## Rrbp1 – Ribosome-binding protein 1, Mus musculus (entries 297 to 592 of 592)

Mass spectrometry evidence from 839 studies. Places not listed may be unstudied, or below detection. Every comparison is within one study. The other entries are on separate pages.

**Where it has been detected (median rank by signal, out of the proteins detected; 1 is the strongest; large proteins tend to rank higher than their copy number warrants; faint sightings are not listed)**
• brain — no. 1600 of 5500 (34 studies, middle half 620 to 2200)
• full-grown oocytes — no. 1300 of 3800 (2 studies, 1200 to 1400)
• γδT17 cells — no. 1600 of 6100 (1 study)
• corpus callosum — no. 1500 of 5100 (2 studies, 1000 to 2100)
• Hepa 1-6 cells — no. 1700 of 6100 (2 studies, 1400 to 2000)
• skeletal muscle — no. 1300 of 3500 (12 studies, middle half 780 to 1600)
• cerebral microvessels — no. 1100 of 2300 (1 study)
• neural retina — no. 1800 of 6200 (2 studies, 1300 to 2200)
• pre-B cells — no. 1300 of 3100 (1 study)
• striatum — no. 1700 of 5700 (7 studies, 250 to 3500)
• frontal cortex — no. 1700 of 5400 (2 studies, 1400 to 2000)
• morula — no. 1600 of 4300 (2 studies, 1400 to 1800)
• ear dermis — no. 1100 of 2000 (1 study)
• hippocampus — no. 1700 of 4900 (28 studies, middle half 1200 to 2800)
• neocortex — no. 1800 of 5100 (1 study)
• dentate gyrus granule cell layer — no. 1600 of 3700 (1 study)
• back skin dermis — no. 1100 of 1900 (1 study)
• olfactory bulb — no. 1600 of 3600 (3 studies, 1100 to 1600)
• tibialis anterior muscle — no. 1400 of 3000 (1 study)
• extensor digitorum longus muscle — no. 1500 of 3400 (2 studies, 610 to 2500)
• calvaria — no. 1800 of 4600 (1 study)
• retina — no. 1800 of 4500 (10 studies, middle half 1300 to 2500)
• small cell lung cancer cells — no. 2000 of 5700 (1 study)
• pluripotent stem cells — no. 2300 of 7000 (1 study)
• heart infarct border zone — no. 1500 of 2900 (1 study)
• nucleus accumbens — no. 1300 of 1900 (1 study)
• embryonic cerebral cortex — no. 2400 of 6200 (2 studies, 2300 to 2500)
• lens fiber cells — no. 1500 of 2400 (1 study)
• quadriceps muscle — no. 1800 of 3100 (3 studies, 720 to 2100)
• oocytes — no. 2000 of 3600 (4 studies, 950 to 2500)
• hypothalamus — no. 2700 of 6200 (6 studies, 1500 to 3000)
• cortico-hippocampal neurons — no. 2200 of 3800 (1 study)
• cortex — no. 2400 of 4200 (3 studies, 990 to 2700)
• late 2-cell embryo — no. 2700 of 5200 (2 studies, 2300 to 3100)
• T-cell blasts — no. 2500 of 4100 (1 study)
• midbrain — no. 2800 of 5100 (1 study)
• dentate gyrus — no. 3000 of 4700 (1 study)
• late 1-cell embryo — no. 3200 of 5200 (2 studies, 2800 to 3600)
• retinal progenitor cells — no. 3200 of 4700 (1 study)

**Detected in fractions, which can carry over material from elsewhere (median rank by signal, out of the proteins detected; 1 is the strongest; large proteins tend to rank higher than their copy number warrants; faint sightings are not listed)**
• liver, post-nuclear supernatant — no. 17 of 3800 (1 study)
• primary hepatocytes, insoluble fraction — no. 13 of 2200 (1 study)
• MH-S cells, extracellular vesicles — no. 29 of 4300 (1 study)
• pancreas, peptide fraction (molecular weight cut-off filtrate) — no. 14 of 510 (1 study)
• embryonic fibroblasts, membranes — no. 66 of 3700 (1 study)
• iKras PDAC cells, RNA-bound proteins (OOPS interface) — no. 52 of 2200 (1 study)
• primary hepatocytes, culture medium — no. 73 of 2900 (1 study)
• lung, insoluble fraction — no. 61 of 2000 (1 study)
• intestinal organoids, mitochondria — no. 74 of 2700 (1 study)
• liver, nuclear extract — no. 120 of 6500 (1 study)
• pancreas, soluble fraction — no. 100 of 4000 (1 study)
• bone marrow-derived dendritic cells, phagosomes — no. 79 of 2300 (1 study)
• lung, integral membranes — no. 78 of 2200 (1 study)
• splenic dendritic cells, intracellular compartment — no. 64 of 1500 (1 study)
• lung, soluble fraction — no. 76 of 1900 (1 study)
• prostate dorsolateral lobe, extracellular matrix — no. 65 of 1200 (1 study)
• brain, RNA-bound proteins (XRNAX) — no. 52 of 670 (1 study)
• heart left ventricle, soluble fraction — no. 130 of 3800 (1 study)
• inferior colliculus, synaptosome-enriched P2 fraction — no. 140 of 4700 (1 study)
• liver, extracellular matrix — no. 120 of 2800 (1 study)
• J774 macrophages, light membranes — no. 130 of 3100 (1 study)
• embryonic stem cells, mitotic chromosomes — no. 150 of 3100 (1 study)
• C2C12 cells, nucleus — no. 210 of 5800 (1 study)
• liver, cytoplasm — no. 230 of 6600 (1 study)
• primary myoblasts, cytoplasm — no. 170 of 3800 (1 study)
• heart, decellularized extracellular matrix — no. 150 of 2600 (1 study)
• GT1-7 cells, light organelle pellet — no. 180 of 3500 (1 study)
• tail tendon, high salt/SDS extract — no. 100 of 1100 (1 study)
• GT1-7 cells, mitochondria — no. 180 of 3400 (1 study)
• spinal cord, insoluble fraction — no. 250 of 3800 (1 study)
• urinary bladder, integral membranes — no. 180 of 1800 (1 study)
• C2C12 cells, cytoplasm — no. 410 of 6900 (1 study)
• intestine, integral membranes — no. 230 of 1900 (1 study)
• heart, mitochondria — no. 200 of 1300 (3 studies, 160 to 270)
• RAW264.7 cells, phagosomes — no. 290 of 2800 (1 study)
• bone marrow-derived macrophages, phagosomes — no. 260 of 2100 (1 study)
• embryonic tissues, ribosomes — no. 140 of 570 (1 study)
• liver, mitochondria — no. 250 of 1900 (6 studies, 140 to 420)
• gonadal white adipocytes, culture medium — no. 480 of 6900 (1 study)
• embryonic stem cells, cell surface — no. 190 of 1000 (1 study)
• bone marrow, membranes — no. 550 of 8500 (1 study)
• embryonic fibroblasts, chromatin gradient fraction 5 — no. 140 of 570 (1 study)
• brain, membranes — no. 400 of 4300 (2 studies, 250 to 550)
• tail tendon, soluble fraction — no. 310 of 2600 (1 study)
• MIN6 cells, culture medium — no. 210 of 1100 (1 study)
• iKras PDAC cells, OOPS organic phase — no. 330 of 2600 (1 study)
• splenic dendritic cells, plasma membrane — no. 240 of 1400 (1 study)
• 8661 pancreatic cancer cells, culture medium — no. 340 of 2600 (1 study)
• induced regulatory T cells, cell surface — no. 330 of 2400 (1 study)
• lung, nuclear extract — no. 580 of 7400 (1 study)
• embryonic fibroblasts, chromatin gradient fraction 4 — no. 300 of 1900 (1 study)
• hippocampus, autophagic vesicles — no. 300 of 1800 (1 study)
• kidney, nuclear extract — no. 590 of 7200 (1 study)
• pancreas, extracellular matrix-enriched fraction — no. 250 of 1200 (1 study)
• spleen, integral membranes — no. 360 of 2200 (1 study)
• cerebral cortex, synaptic fraction — no. 310 of 1700 (1 study)
• dental epithelium, nucleus — no. 340 of 2000 (1 study)
• pancreatic cancer cells, culture medium — no. 400 of 2800 (1 study)
• striatum, synaptosomes — no. 670 of 7800 (1 study)
• stem cells, chromatin — no. 520 of 4600 (1 study)
• hippocampus, synaptosomes — no. 440 of 3000 (3 studies, 290 to 810)
• liver, membranes — no. 500 of 3500 (1 study)
• brown adipocytes, mitochondria — no. 480 of 3200 (1 study)
• heart, membranes — no. 520 of 3800 (2 studies, 320 to 730)
• blood plasma, extracellular vesicles — no. 340 of 1500 (1 study)
• hepatic stellate cells, membranes — no. 540 of 3900 (1 study)
• 9091 pancreatic cancer cells, culture medium — no. 450 of 2700 (1 study)
• small intestinal epithelial cells, membranes — no. 700 of 6400 (1 study)
• B16-F10 cells, protein aggregates — no. 340 of 1400 (1 study)
• brain, pericentric heterochromatin — no. 500 of 2800 (1 study)
• forebrain excitatory neurons, nucleus — no. 440 of 2100 (1 study)
• embryonic stem cells, nuclear extract — no. 520 of 2700 (1 study)
• liver, nucleus — no. 540 of 2800 (1 study)
• kidney, mitochondria — no. 430 of 1600 (1 study)
• cerebral cortex, synaptoneurosomes — no. 1000 of 8600 (1 study)
• embryonic fibroblasts, chromatin gradient fraction 2 — no. 490 of 1900 (1 study)
• mesothelial cells, cytosol — no. 800 of 4200 (1 study)
• embryonic stem cells, cytosol — no. 710 of 3300 (1 study)
• brain microvessels, microvascular fragments — no. 1300 of 9100 (1 study)
• brain, mitochondria — no. 760 of 3100 (1 study)
• SCLC cells, extracellular vesicles — no. 660 of 2300 (1 study)
• E0771 LM2 cells, plasma membrane — no. 820 of 3300 (1 study)
• bone marrow, cytoplasm — no. 1400 of 8000 (1 study)
• embryonic stem cells, chromatin — no. 1200 of 5400 (2 studies, 620 to 1700)
• embryonic stem cells, nucleus — no. 1200 of 5400 (2 studies)
• early differentiated embryonic stem cells, chromatin — no. 1100 of 4200 (1 study)
• cerebral cortex, synaptosomes — no. 1300 of 6400 (2 studies, 300 to 2400)
• mesothelial cells, membranes — no. 1300 of 6000 (1 study)
• small intestinal epithelial cells, cytosol — no. 1200 of 4900 (1 study)
• brain and spinal cord, myelin — no. 1300 of 4400 (1 study)
• gastrocnemius muscle, soluble fraction — no. 1300 of 4300 (1 study)
• pluripotent stem cells, chromatin — no. 1600 of 5600 (1 study)

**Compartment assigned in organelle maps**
• endoplasmic reticulum and golgi apparatus — E14TG2a cells
• endoplasmic reticulum — cortical neurons

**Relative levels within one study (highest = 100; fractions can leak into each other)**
• glomerular endothelial cells 100, mesangial cells 58, podocytes 48
• liver 100, spleen 41, kidney 32, skeletal muscle 30, down to heart 20
• liver 100, kidney 17, brain 5
• blastocyst 100, morula 41, 8-cell embryo 37, 4-cell embryo 30, down to MII oocytes 17
• tendon 100, muscle-tendon junction 32, skeletal muscle 17
• microglia 100, cultured microglia 99, BV-2 cells 26
• liver 100, kidney 26, brain 12
• liver 100, large intestine 57, stomach 55, small intestine 49, down to brain 7
• sciatic nerve 100, paw skin 41, dorsal spinal cord 34, dorsal root ganglion 25
• fractions of neural stem cells: nucleus 100, whole 66, cytosol 24
• fractions of 4T1 cells: 2800 g pellet 100, large extracellular vesicles 95, motile vesicles 92, blebbisomes 52, down to small extracellular vesicles 21

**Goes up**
• trametinib plus nintedanib (7 days) vs untreated, in secreted proteins in concentrated culture supernatant of mouse 9091 pancreatic cancer cells: 1.5-fold (n=3)
• obese vs lean mice, ultracentrifugation-isolated AdEVs, in adipocyte-derived extracellular vesicles from epididymal white adipose tissue of male C57BL/6J mice, isolated by ultracentrifugation: 1.7-fold (n=4)
• high-fat diet vs normal chow diet, in aorta arch of adult male Ldlr-/- mice: 1.7-fold (n=5)
• high-fat diet vs regular chow diet, 3 months, in aorta of Ldlr-deficient mice: 2-fold (n=4)
• high-fat diet vs regular chow diet, 6 months, in aorta of Ldlr-deficient mice: 1.9-fold (n=4)
• LPS + IL-4 stimulation vs naive, in primary B cells from mouse lymph nodes, activated in culture: 1.9-fold (n=3)
• activated vs naive, in primary B cells from mouse lymph nodes: 2.8-fold (n=3)
• LPS and IL-4 (24 h) vs naive, in CD19+ B cells sorted from lymph nodes of adult C57BL/6 mice: 1.7-fold (n=3)
• anti-CD40 + IL-4 (40 h) vs naive, in B cells purified from lymph nodes of adult C57BL/6 mice: 1.9-fold (n=3)
• anti-IgM (40 h) vs naive, in B cells purified from lymph nodes of adult C57BL/6 mice: 2.3-fold (n=3)
• anti-IgM + anti-CD40 (40 h) vs naive, in B cells purified from lymph nodes of adult C57BL/6 mice: 2.1-fold (n=3)
• anti-IgM + anti-CD40 + IL-4 (40 h) vs naive, in B cells purified from lymph nodes of adult C57BL/6 mice: 2.2-fold (n=3)
• anti-IgM + IL-4 (40 h) vs naive, in B cells purified from lymph nodes of adult C57BL/6 mice: 2.1-fold (n=3)
• blastocyst vs full-grown oocyte, in blastocysts from C57BL/6J female x PWK/PhJ male mice, cultured in vitro from 8-cell embryos vs full-grown oocytes of C57BL/6J female mice: 3-fold (n=2)
• Compound 27 Elovl1 inhibitor (5 days) vs vehicle, in cytoplasmic fraction of bone marrow cells from INR leukemic mice co-cultured with bone marrow endothelial cells: 1.8-fold (n=3)
• Emc3 knockout vs floxed control, in brown adipose tissue of mice: 1.5-fold (n=3)
• sorafenib vs DMSO, in C2C12 mouse myotubes: 1.6-fold (n=3)
• CD3/CD28 activation for 48 h vs non-stimulated, empty vector, in primary CD4+ T cells from mice transduced with an empty vector: 2-fold (n=4)
• neonatal vs normal-hearing adult, in cochleae of male BALB/c mice vs cochleae of adult male BALB/c mice: 1.9-fold (n=3)
• wild-type C. rodentium-attached cells (6 dpi) vs uninfected, in EpCAM+ colonic epithelial cells sorted from distal colon of C57BL/6 mice: 1.7-fold (n=3)
• CRM12 C. rodentium-attached cells (6 dpi) vs uninfected, in EpCAM+ colonic epithelial cells sorted from distal colon of C57BL/6 mice: 1.7-fold (n=3)
• lysolecithin lesion at 7 dpi vs no injection, in corpus callosum of mice: 2.5-fold (n=4)
• lysolecithin lesion at 14 dpi vs no injection, in corpus callosum of mice: 2.5-fold (n=5)
• 2iL to serum/LIF for 3 days vs 2iL, in mouse E14Tg2a embryonic stem cells: 1.8-fold (n=3)
• 2iL to serum/LIF for 7 days vs 2iL, in mouse E14Tg2a embryonic stem cells: 1.6-fold (n=3)
• 8 weeks high-fat diet vs 8 weeks regular chow, in epididymal visceral white adipose tissue of mice: 1.6-fold (n=5)
• medium from Atg7 knockout adipocytes vs medium from wild type adipocytes, both on high-fat diet, in medium conditioned for 24 h by gonadal white adipose tissue adipocytes from high-fat-diet-fed mice: 1.5-fold (n=4)
• Pam3CSK4 (100 ng/mL, 6 h) vs untreated, in immortalized bone-marrow-derived macrophages from mice: 1.8-fold (n=3)
• extracellular Kdo2-lipid A (1 ng/mL, 24 h) vs untreated, in immortalized bone-marrow-derived macrophages from mice: 1.6-fold (n=3)
• transfected Kdo2-lipid A (1 ng/mL, 24 h) vs untreated, in immortalized bone-marrow-derived macrophages from mice: 1.8-fold (n=3)
• Pam3CSK4 priming then transfected Kdo2-lipid A vs untreated, in immortalized bone-marrow-derived macrophages from mice: 2.2-fold (n=3)
• Pam3CSK4 priming then transfected lipid IVa vs untreated, in immortalized bone-marrow-derived macrophages from mice: 1.6-fold (n=3)
• wild-type Citrobacter rodentium infection vs uninfected, in intestinal epithelial cells isolated from the colon of mice: 1.7-fold (n=2)
• unilateral ureteral obstruction vs sham operation, in kidney of adult mice: 2.2-fold (n=5)
• K6W-Ub transgenic vs wild type, at postnatal day 1, in whole lenses of postnatal day 1 C57BL/6J mice: 1.4-fold (n=3)
• AML1-ETO-driven vs MLL-AF9-driven leukemia, in leukemia stem cell-enriched GFP+Kit+ bone marrow cells from mice transplanted with LSK cells transduced with an oncogene: 1.8-fold (n=4)
• DEN-induced tumor vs saline-treated liver, in mitochondria isolated from liver of adult C3H/HeJ mice: 3.2-fold (n=8)
• DEN-induced tumor vs nontumor tissue of DEN-treated mice, in mitochondria isolated from liver of adult C3H/HeJ mice: 2.8-fold (n=9)
• Apc/Smad4 intestinal cancer cachexia vs wild-type littermates, females, in liver of C57BL/6N-background mice: 1.4-fold (n=2)
• Apc/Smad4 intestinal cancer cachexia vs wild-type littermates, males, in liver of C57BL/6N-background mice: 1.6-fold (n=2)
• SEKI melanoma xenograft cachexia vs tumour-free controls, females, in liver of BALB/c nude mice: 1.5-fold (n=2)
• SEKI melanoma xenograft cachexia vs tumour-free controls, males, in liver of BALB/c nude mice: 1.4-fold (n=2)
• NRF1 knockout vs control, in liver of adult C57BL/6 mice: 1.8-fold (n=12)
• bleomycin (21 days) vs PBS, in wild type, in lung of adult C57BL/6J mice: 1.3-fold (n=3)
• IL-4 vs untreated, in cultured primary mouse mast cells: 1.6-fold (n=4)
• IL-4 and IL-33 vs untreated, in cultured primary mouse mast cells: 1.8-fold (n=4)
• IgE, IL-4 and IL-33 vs untreated, in cultured primary mouse mast cells: 1.7-fold (n=4)
• 4F mini-oocytes (day 21) vs in vivo fully grown oocytes, in oocyte-like cells (mini-oocytes) induced in culture from mouse embryonic stem cells vs fully grown oocytes collected from ovaries of mice: 2.4-fold (n=3)
• 8F mini-oocytes (day 21) vs in vivo fully grown oocytes, in oocyte-like cells (mini-oocytes) induced in culture from mouse embryonic stem cells vs fully grown oocytes collected from ovaries of mice: 2.1-fold (n=3)
• 24 h activation with anti-CD3/CD28 vs resting, young mice, in naive CD4+ T cells purified from spleens of mice: 6.3-fold (n=3)
• postnatal day 5 vs day 2, in oocytes isolated from mouse ovaries: 1.6-fold (n=6)
• LPS vs untreated, in ROSA control knockout cells, in RAW264.7-Dox-Cas9 mouse macrophage cells with Cas9 induced by doxycycline: 1.5-fold (n=3)
• Maea conditional knockout (Vav1-Cre) vs wild type, in sorted blood reticulocytes of mice: 1.4-fold (n=2)
• AdipoR1 knockout vs wild type, in neural retina of mice: 1.8-fold (n=6)
• rd10 retinal degeneration vs wild type, in retinas of young adult C57BL/6J mice raised in the dark until P28 then in cyclic light: quantified only in rd10 (n=6)
• Pkp2 conditional knockout vs control, in right ventricle of mice: 1.5-fold (n=5)
• zygotene vs leptotene spermatocytes, in sorted male germ cells from mouse testis: 1.6-fold (n=3)
• glutamatergic neuron-specific Fbxo7 knockout vs wild type, in synaptic membrane fraction from striatum of mice: 1.6-fold (n=3)
• smooth muscle-specific LRP1 knockout vs wild type, in superior mesenteric artery of 14-week-old mice: 2.4-fold (n=4)
• embryonic day 13.5 vs embryonic day 12.5, in laser-capture microdissected tail tendon bundles of C57BL/6 mouse embryos: 2.9-fold (n=3)
• human aromatase overexpression (AROM+) vs wild type, in testis of 11-month-old male mice: 2.5-fold (n=3)
• NHWD870 (4 mg/kg, 3 weeks) vs untreated, in testis of six-week-old male C57 mice: 1.3-fold (n=3)
• IL-1β and IL-23 (psoriatic) vs IL-7 alone (homeostatic), in in vitro-expanded IL-17-producing γδ T cells from mouse lymph nodes: 1.6-fold (n=12)

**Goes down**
• rapamycin vs no rapamycin, both with anti-IgM + anti-CD40 + IL-4, in primary B cells from mouse lymph nodes, activated in culture: 1.8-fold (n=3)
• MYCi361 vs untreated, both activated, in primary B cells from mouse lymph nodes: 1.8-fold (n=3)
• Compound 27 Elovl1 inhibitor (7 days) vs vehicle, in membrane fraction of bone marrow cells from INR leukemic mice co-cultured with bone marrow endothelial cells: 2.7-fold (n=3)
• 4 weeks vs 1 week of age, in brain of C57BL/6J mice: 1.7-fold (n=9)
• oxaliplatin (50 uM, 48 h) vs vehicle, in cultured dorsal root ganglion explants of adult wild-type mice: 1.6-fold (n=4)
• oxaliplatin (25 uM, 48 h) vs vehicle, in cultured dorsal root ganglion explants of adult wild-type mice: 1.6-fold (n=4)
• day 3 vs day 0 of reprogramming, wild-type, in mouse embryonic fibroblasts and early iPSC colonies during reprogramming with Yamanaka factors: 1.7-fold (n=3)
• day 3 vs day 0 of reprogramming, CYLD-deficient, in mouse embryonic fibroblasts and early iPSC colonies during reprogramming with Yamanaka factors: 2-fold (n=3)
• Sindbis-eGFP vector (72 h) vs PBS injection, in organotypic hippocampal slice cultures from C57BL/6 mouse pups: 1.6-fold (n=6)
• 4 weeks vs 1 week of age, in kidney of C57BL/6J mice: 1.5-fold (n=10)
• MYC-driven hepatocellular carcinoma (MYC on) vs normal liver (MYC off), in liver of LAP-tTA/tetO-MYC mice: 2.9-fold (n=9)
• IMT vs vehicle, both on a high-fat diet, in liver tissue of adult male C57BL/6N mice on a high-fat diet: 1.6-fold (n=3)
• liver-specific Lonp1 knockout vs wild type, in liver of mice: 2.1-fold (n=3)
• long-acting glucagon analogue vs vehicle, chow diet, in liver of mice: 1.6-fold (n=4)
• lorlatinib vs DMSO, in mouse lung tumor-derived cells expressing Eml4-Alk variant 3: 2.6-fold (n=4)
• tirapazamine-resistant subline (kept in 5 µM tirapazamine) vs parental line, in mouse MH22a hepatoma cells: 1.5-fold (n=3)
• postnatal day 15 vs day 10, in oocytes isolated from mouse ovaries: 2.4-fold (n=6)
• beta-cell Atg7 knockout vs littermate control, in islets of Langerhans from young adult mice: 1.3-fold (n=3)
• 14-week-old vs 4-week-old females, in paw skin (dermis and epidermis) of C57BL/6J mice: 2-fold (n=4)
• 24 h 2D culture of primary hepatocytes vs whole liver, in primary hepatocytes isolated from liver of adult male C57BL/6NTac mice and 2D-cultured vs liver of adult male C57BL/6NTac mice: 2.5-fold (n=8)
• 14-week-old vs 4-week-old females, in sciatic nerve of C57BL/6J mice: 1.7-fold (n=3)
• old vs young, in back skin of mice: 1.4-fold (n=4)
• corneal abrasion (18 h) vs basal, in Pax6+/+ mice, in tears of adult female mice: 1.5-fold (n=5)

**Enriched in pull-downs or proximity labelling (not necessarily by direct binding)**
• FZD4-BioID pull-down vs GFP-BioID pull-down, in streptavidin pull-downs of V5-FZD4-BioID from mouse bEnd.3 brain endothelial cells vs streptavidin pull-downs of GFP-BioID from mouse bEnd.3 brain endothelial cells: 4.3-fold (n=2)
• anti-RBM5 rabbit antibody pull-down vs no-antibody control, wild type, in brain tissue of wild-type and R6/2 Huntington's disease model mice, co-immunoprecipitation: quantified only in WT RBM5 rabbit Ab (n=4)
• NRXN1 BioID pull-down vs luciferase BioID control, in BioID streptavidin pull-downs from cultured mouse cortical neurons: 3.8-fold (n=3)
• TGOLN BioID pull-down vs luciferase BioID control, in BioID streptavidin pull-downs from cultured mouse cortical neurons: 2.2-fold (n=3)
• GRIA2 BioID pull-down vs luciferase BioID control, in BioID streptavidin pull-downs from cultured mouse cortical neurons: 2.3-fold (n=3)
• HDAC1-FLAG pull-down vs control pull-down, in anti-FLAG pull-downs from mouse embryonic fibroblasts: 2-fold (n=4)
• EU-labelled vs no-EU control, 0 h of NANOG degradation, in EU-RNA click-chemistry pull-downs from mouse embryonic stem cells: 3.4-fold (n=3)
• HA ribosome pull-down vs control without HA, sham surgery, in TRAP eluates from hearts of RiboTag mice: 2-fold (n=4)
• HA ribosome pull-down vs control without HA, after transverse aortic constriction, in TRAP eluates from hearts of RiboTag mice: 3.9-fold (n=4)
• BACE1-BirA (24 h biotin) vs sham-transfected control (48 h biotin), in streptavidin pull-downs from mouse HT-22 hippocampal cells: quantified only in BACE1-BirA 24 h (n=3)
• POLE3-TurboID pull-down vs control, in streptavidin pull-downs of biotinylated proteins from S-phase synchronized mouse NIH3T3 cells: 3-fold (n=2)
• Biotin-pd7SK pull-down vs scrambled Biotin-scr control, in streptavidin pull-downs with biotinylated RNA oligonucleotides from lysate of mouse NSC-34 cells: 48-fold (n=3)
• SSBP1 antibody vs PABPC1 antibody, in antibody-guided proximity-labeling pull-downs from mouse RAW264.7 macrophage cells: 2.5-fold (n=3)
• double-stranded ISD vs single-stranded ISD DNA, in nucleic acid affinity pull-downs from lysates of mouse RAW 264.7 macrophages: quantified only in dsISD DNA (n=4)
• RNA:ISD hybrid vs single-stranded ISD DNA, in nucleic acid affinity pull-downs from lysates of mouse RAW 264.7 macrophages: quantified only in RNA:DNA hybrid (n=4)
• B2 SINE 3' fragment RNA pull-down vs biotin-only pull-down, in sciatic nerve axoplasm of mice, pulled down with biotinylated RNA: 2.3-fold (n=3)

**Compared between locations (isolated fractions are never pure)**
• MoVes vs small EVs, in extracellular vesicles from mouse 4T1 breast cancer cells: 4.1-fold higher (n=3)
• brain capillary fraction vs whole brain lysate, in Mus musculus: 3.1-fold higher (n=4)
• isolated brain endothelial cells vs full brain tissue, in Mus musculus: 4.4-fold higher (n=4)
• secretory progenitors and deep crypt secretory cells vs stem cells, in Mus musculus: 2.1-fold higher (n=3)
• tuft cells vs secretory progenitors and deep crypt secretory cells, in Mus musculus: 4-fold lower (n=3)
• GFP-positive interneurons vs GFP-negative cells, both sham, in Mus musculus: 2.1-fold lower (n=6)
• distal vs proximal colon epithelium, in Mus musculus: 2.4-fold lower (n=4)
• kidney vs brain, in Mus musculus: 3.1-fold higher (n=2)
• kidney vs brain, in Mus musculus: 2-fold higher (n=2)
• kidney vs liver, ZT4, in Mus musculus nuclear extract: 5.8-fold lower (n=3)
• kidney vs liver, ZT7, in Mus musculus nuclear extract: 3.9-fold lower (n=3)
• kidney vs liver, ZT10, in Mus musculus nuclear extract: 5.9-fold lower (n=3)
• Lgr5-high cells vs Lgr5-low cells, in Mus musculus: 1.7-fold lower (n=12)
• lobule layer 8 vs lobule layer 1, in hepatocytes sorted by CD73 and E-cadherin from mouse liver: 1.7-fold higher (n=5)
• liver vs kidney, in Mus musculus: 3-fold higher (n=4)
• liver vs brain, in Mus musculus: 19-fold higher (n=2)
• liver vs brain, in Mus musculus: 8-fold higher (n=2)
• lung vs liver, in Mus musculus membranes: 1.9-fold lower (n=3)
• lung vs liver, ZT7, in Mus musculus nuclear extract: 5.9-fold lower (n=3)
• lung vs liver, ZT10, in Mus musculus nuclear extract: 3.7-fold lower (n=3)
• mesangial cells vs endothelial cells, in Mus musculus: 1.7-fold lower (n=5)
• nucleus vs cytosol, in mouse neural stem cells: 3.5-fold higher (n=4)
• sorted mast cells vs total peritoneal exudate cells, in Mus musculus: 1.7-fold lower (n=6)
• pDC vs cDC2, in Mus musculus: 2-fold higher (n=4)
• podocytes vs endothelial cells, in Mus musculus: 2.1-fold lower (n=5)
• exosomes vs parental cell lysate, in Mus musculus T-cell blasts: quantified only in CD8 T cells (n=3)
• tendon vs central muscle, in soleus muscle of mice, dissected into parts: 5.6-fold higher (n=4)
• tendon vs muscle-tendon junction, in soleus muscle of mice, dissected into parts: 2.8-fold higher (n=4)
• thymus vs spleen, in Mus musculus: 1.9-fold lower (n=3)

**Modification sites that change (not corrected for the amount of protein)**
• S1162 phosphorylation (Q99PL5): long-acting glucagon analogue vs vehicle, chow diet, in liver of mice: 1.7-fold lower (n=4)
• S135 phosphorylation (Q99PL5): day 3 vs day 1 after plating, Erk1 R84H, in mouse NIH3T3 cell clones stably expressing human Erk1: 7.2-fold lower (n=3)
• S135 phosphorylation (Q99PL5): day 3 vs day 1 after plating, Erk1 R84S, in mouse NIH3T3 cell clones stably expressing human Erk1: 5.4-fold lower (n=3)
• S1472 phosphorylation (Q99PL5): dexamethasone vs untreated, both insulin-stimulated, in mouse 3T3-L1 adipocytes differentiated in culture: 1.7-fold lower (n=4)
• S1472 phosphorylation (Q99PL5): dexamethasone vs untreated, both unstimulated, in mouse 3T3-L1 adipocytes differentiated in culture: 1.7-fold lower (n=4)
• S167 phosphorylation (Q99PL5): human ULK1 re-expression vs vector control, both starved in HBSS, in ULK1/ULK2 double knockout mouse embryonic fibroblasts: 32-fold higher (n=5)
• S187 phosphorylation (Q99PL5): insulin stimulation vs no insulin, both untreated, in 3T3-L1 adipocytes differentiated in culture from fibroblasts: 2.3-fold lower (n=4)
• S187 phosphorylation (Q99PL5): LY2090314 (100 nM, 20 min) vs DMSO, in mouse 3T3-L1 adipocytes differentiated in culture: quantified only in DMSO control (n=4)
• S187 phosphorylation (Q99PL5): insulin (100 nM, 10 min) vs no insulin, in control cells, in mouse 3T3-L1 adipocytes differentiated in culture: 4.2-fold lower (n=6)
• S187 phosphorylation (Q99PL5): insulin (100 nM, 10 min) vs no insulin, in dexamethasone-treated cells, in mouse 3T3-L1 adipocytes differentiated in culture: 3.1-fold lower (n=4)
• S187 phosphorylation (Q99PL5): insulin (100 nM, 10 min) vs no insulin, in TNF-treated cells, in mouse 3T3-L1 adipocytes differentiated in culture: 2.6-fold lower (n=4); this study has 4 more such comparisons
• S786 phosphorylation (Q99PL5): JAK2 V617F vs wild-type JAK2, both untreated, in mouse Ba/F3 pro-B cells expressing JAK2: 2.8-fold lower (n=4)
• S786 phosphorylation (Q99PL5): EPO vs untreated, wild-type JAK2, in mouse Ba/F3 pro-B cells expressing JAK2: 6.6-fold lower (n=4)
• S814 phosphorylation (Q99PL5): human ULK1 re-expression vs vector control, both starved in HBSS, in ULK1/ULK2 double knockout mouse embryonic fibroblasts: 8.1-fold higher (n=5)
• S818 phosphorylation (Q99PL5): insulin stimulation vs no insulin, both untreated, in 3T3-L1 adipocytes differentiated in culture from fibroblasts: 1.9-fold lower (n=4)
• S818 phosphorylation (Q99PL5): insulin (100 nM, 10 min) vs no insulin, in control cells, in mouse 3T3-L1 adipocytes differentiated in culture: 1.6-fold lower (n=6)
• S818 phosphorylation (Q99PL5): chronic insulin vs untreated, both insulin-stimulated, in mouse 3T3-L1 adipocytes differentiated in culture: 2.6-fold higher (n=4)
• S818 phosphorylation (Q99PL5): dexamethasone vs untreated, both insulin-stimulated, in mouse 3T3-L1 adipocytes differentiated in culture: 2.8-fold lower (n=4)
• S818 phosphorylation (Q99PL5): dexamethasone vs untreated, both unstimulated, in mouse 3T3-L1 adipocytes differentiated in culture: 3.2-fold lower (n=4)
• S818 phosphorylation (Q99PL5): human ULK1 re-expression vs vector control, both starved in HBSS, in ULK1/ULK2 double knockout mouse embryonic fibroblasts: 14-fold higher (n=5)
• S818 phosphorylation (Q99PL5): wild-type ULK1 vs kinase-dead ULK1, in mouse embryonic fibroblast lysate immobilized on beads, on-bead in vitro kinase assay: 140-fold higher (n=3)